# Acyl-CoA-binding domain-containing protein 6 (ACBP6), Arabidopsis thaliana

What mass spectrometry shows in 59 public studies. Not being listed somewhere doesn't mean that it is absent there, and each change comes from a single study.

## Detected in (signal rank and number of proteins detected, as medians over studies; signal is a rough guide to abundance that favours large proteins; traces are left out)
• cell suspension culture	no. 240 of 4800 (1 study)
• cultured cells	no. 380 of 3500 (3 studies, 310 to 2500)
• leaf epidermis	no. 430 of 3700 (1 study)
• leaf epidermis (Arabidopsis thaliana with Fusarium graminearum)	no. 570 of 3600 (1 study)
• leaf	no. 440 of 1800 (13 studies, middle half 220 to 670)
• root	no. 1100 of 6600 (5 studies, 440 to 4200)
• seedling	no. 860 of 3900 (20 studies, middle half 490 to 1200)
• dry seed	no. 880 of 2800 (1 study)
• shoot	no. 1100 of 4400 (3 studies, 720 to 2400)
• whole plant	no. 1600 of 4600 (5 studies, 340 to 2800)
• seedling (Arabidopsis thaliana with Actinacidiphila cocklensis)	no. 1500 of 2400 (1 study)
• seed	no. 3000 of 7800 (1 study)
• rosette	no. 2500 of 4000 (2 studies, 1500 to 3500)

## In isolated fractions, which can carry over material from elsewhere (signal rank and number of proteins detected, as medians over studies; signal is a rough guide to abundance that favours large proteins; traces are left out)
• cell suspension culture, soluble fraction	no. 140 of 6000 (1 study)
• hypocotyl, cytosol	no. 150 of 2900 (1 study)
• seedling, heat-stable proteome	no. 90 of 650 (1 study)
• leaf apoplast, apoplastic fluid (Arabidopsis thaliana with Albugo laibachii)	no. 240 of 2000 (1 study)
• leaf apoplast, apoplastic fluid (Arabidopsis thaliana with Albugo candida)	no. 260 of 2000 (1 study)
• leaf apoplast, apoplastic fluid	no. 370 of 1800 (1 study)
• leaf, membranes	no. 730 of 2600 (1 study)

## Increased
• 8 h high light vs normal light [leaves of 5-week-old Arabidopsis thaliana Col-0 plants]: 2.9-fold (n=4)
• lincomycin vs untreated, in Col-0 [6-day-old Arabidopsis thaliana Col-0 seedlings]: 1.7-fold (n=3)

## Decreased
• phosphite vs phosphate-starved [Arabidopsis thaliana suspension cell cultures]: 1.8-fold (n=4)
• ciaf1-1 mutant vs wild type Col-0 [leaves of mature rosette of Arabidopsis thaliana]: 1.4-fold (n=2)
• pNHP1 line vs wild type [leaves of 28-day-old Arabidopsis thaliana plants]: 1.6-fold (n=3)
• pNHP2 line vs wild type [leaves of 28-day-old Arabidopsis thaliana plants]: 1.5-fold (n=3)
• lhy cca1 mutant vs wild type, both at 90 min twilight [rosettes of Arabidopsis thaliana Col-0 plants grown in 12 h light/12 h dark]: 2.1-fold (n=4)
• 48 h white light vs 0 h (etiolated) [whole seedlings of Arabidopsis thaliana Col-0 grown 3 days in the dark]: 2-fold (n=3)
• 72 h white light vs 0 h (etiolated) [whole seedlings of Arabidopsis thaliana Col-0 grown 3 days in the dark]: 1.6-fold (n=3)
• 96 h white light vs 0 h (etiolated) [whole seedlings of Arabidopsis thaliana Col-0 grown 3 days in the dark]: 1.6-fold (n=3)
• 150 mM NaCl for 2 days vs untreated, in Col-0 [seedlings of Arabidopsis thaliana Col-0]: 1.7-fold (n=3)